Polar metabolites and lipids in the hypothalamus of sedentary adult female F344 rats

The hypothalamus was taken from 6-month-old female Fischer 344 rats that served as sedentary controls in an 8-week treadmill endurance training study. Control rats spent 15 minutes a day, 5 days a week, on a stationary treadmill to match the handling of the trained animals. Powdered tissue was extracted in an acidified organic solvent and analysed by untargeted hydrophilic interaction chromatography with positive-mode mass spectrometry.

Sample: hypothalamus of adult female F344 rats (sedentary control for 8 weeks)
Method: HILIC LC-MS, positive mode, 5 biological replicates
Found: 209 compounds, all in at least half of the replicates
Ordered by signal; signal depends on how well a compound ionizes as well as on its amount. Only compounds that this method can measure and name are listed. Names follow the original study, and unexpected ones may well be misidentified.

Phosphocholine; GABA; PC 36:2; Leucine; Glycerophosphocholine; Valine; Phenylalanine; Creatine; Isoleucine; Carnitine; Nicotinamide.
CAR 2:0; PE P-40:7; Adenosine; beta-Alanine; PE 40:6; SM with a 18:1 acyl chain; PE 38:4; Glutamine; Tyrosine; N-Acetylaspartic acid; Tryptophan.
PE P-36:3; LPC 16:0; PE P-38:5; SM with a 18:0 acyl chain; Pantothenic acid; SDMA; PE P-38:6; PE P-38:7; Taurine; Glutathione; PE 36:2.
PE 38:6; Betaine; Inosine; Choline; Glutamic acid; PC 30:0; PE P-34:2; PE 36:4; ADMA; Pantothenol; PE P-36:5.
PC O-38:6; Arginine; CAR 16:0; LPC 18:0; Biliverdin; SM 34:1;O2; Gamma-butyrobetaine; PC O-36:5; PC 34:3; CAR 4:0; CAR 18:1.
PC P-38:7; Acetylcholine; Guanosine; LPC 18:1; Cytidine; LPC 18:2; Sphingosine; N-Carbamoyl-beta-alanine; CAR 14:0; Aspartic acid; LPE 18:0.
Proline; LPE 22:6; 5'-Methylthioadenosine; Histamine; Creatinine; N6-Methyllysine; Pseudouridine; PE 34:2; N-Acetylphenylalanine; Trigonelline; LPE 16:0.
PE 34:0; N6,N6,N6-Trimethyllysine; CAR 3:0; PE P-34:3; 4-Guanidinobutanoic acid; CAR 7:0; N-Acetylputrescine; CAR 18:1;OH; CAR 4:0;OH; CAR 18:0; LPE 20:4.
N2,N2-Dimethylguanosine; LPC 22:6; N-Acetylmethionine; Methylguanidine; Pro-Gly; Serotonin; CAR 5:0; SM 34:2;O2; LPE 18:1; LPC 20:4; CAR 3:0;DC.
CAR 14:1; SM 38:1;O2; Argininosuccinic acid; Histidine; Thiamine; Agmatine; cAMP; Alanine; 1-Methylhistamine; 1-Methylnicotinamide; CAR 12:0.
Methionine sulfoxide; DG 34:1; S-Adenosylmethionine; Linoleoyl ethanolamide; N1-Acetylspermidine; 3-Methylhistidine; Xanthine; Proline betaine; Urocanic acid; N-alpha-Acetylarginine; Asparagine.
CAR 20:4; Oleoyl glycine; LPC 20:1; Cer 18:1;O2/24:1; LPC P-18:1; Deoxycytidine; Methionine; Cyclohexylamine; N-Acetylleucine; LPC 18:3; Sphinganine.
7-Aminomethyl-7-carbaguanine; 3-Guanidinopropionic acid; LPC 22:4; PC O-34:3; Glycine; Threonine; Arachidoyl ethanolamide; 1-Methyladenosine; SM with a 14:0 acyl chain; NMMA; LPC 24:0.
Serine; Methylimidazoleacetic acid; Hydroxyproline; CAR 6:0; PC 32:2; N-Acetylornithine; LPE 18:3; S-Methylcysteine S-oxide; LPC 16:1; Homoarginine; CAR DC 3:0;Me.
N-Acetylglutamine; Ornithine; CAR 10:0; N6-Acetyllysine; Phytosphingosine; Biopterin; CAR 18:2; Putrescine; Hypotaurine; Citrulline; Pipecolic acid.
Lysine; LPE 20:0; CAR 12:1; Guanidoacetic acid; Cer 18:1;O2/16:0; N-Lauroylglycine; CAR 8:0; Imidazolepropionic acid; C-Glycosyltryptophan; 7-Methylguanine; CAR 14:2.
LPC 20:3; 5-Methylcytidine; CAR 20:0; S-Adenosylhomocysteine; N1-Methyl-2-pyridone-5-carboxamide; LPC P-16:1; Ala-Ala; N-Acetylgalactosamine; Alloisoleucine; CAR 16:0;OH; Xanthosine.
CAR 5:1; Myristoleic acid; N4-Acetylcytidine; LPC 14:0; Allantoin; Deoxyadenosine; N-Acetylalanine; 5-Methylcytosine; 21-Deoxycortisol; 3-Methoxytyramine; Imidazoleacetic acid.
N6,N6-Dimethyllysine; Biotin; 5-Hydroxytryptophol; Cystine; Kynurenic acid; Pyridoxamine; N-Acetylhistidine; Cadaverine; Anserine; Hippuric acid; Acisoga.

GABA, the main inhibitory neurotransmitter and abundant in hypothalamic neurons, ranks second, and the neuronal marker N-acetylaspartic acid, acetylcholine and serotonin are also detected. Choline-containing compounds and plasmalogen ethanolamine lipids (PE P- species), which are rich in brain membranes and myelin, are prominent. Ranks follow ion intensity in positive mode, which differs widely between compounds, so glutamic acid sits far lower than its known high brain concentration would suggest.